PC 18:2_19:0

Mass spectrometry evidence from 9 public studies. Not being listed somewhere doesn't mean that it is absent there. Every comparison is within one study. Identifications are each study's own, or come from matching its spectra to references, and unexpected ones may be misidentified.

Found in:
* dried blood spots (Homo sapiens) [1 study]
* blood serum (Homo sapiens) [1 study]
* tongue (Homo sapiens) [1 study]
* inguinal adipose tissue (Mus musculus) [1 study]
* perigonadal adipose tissue (Mus musculus) [1 study]
* liver (Mus musculus) [1 study]
* liver tumor (Mus musculus) [1 study]
* blood serum (Mus musculus) [1 study]
* CD8+ T cells (Mus musculus) [1 study]
* blood serum (Rattus norvegicus) [1 study]
* liver (Rattus norvegicus) [1 study]

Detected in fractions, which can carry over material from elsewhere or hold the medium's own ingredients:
* heart, mitochondria (Mus musculus) [1 study]

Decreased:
* diabetes vs non-diabetic controls — serum from older men — 1.8× (n=5)
* G6pd knockout vs G6pd control — activated splenic naive CD8+ T cells from male C57BL/6J mice, cultured with anti-CD3, anti-CD28 and IL-2 for 24 h — 1.8× (n=3)
* diabetes vs non-diabetic controls — dried blood spots from older men — 2× (n=5)